Title: Cavia porcellus MME, Uncharacterized protein

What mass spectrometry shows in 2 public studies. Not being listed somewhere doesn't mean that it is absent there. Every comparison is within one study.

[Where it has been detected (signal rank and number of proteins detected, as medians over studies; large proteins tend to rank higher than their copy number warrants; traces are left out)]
  sclera [#1700 of 6100 (1 study)]
  cochlea [#840 of 1300 (1 study)]
  choroid [#3900 of 6700 (1 study)]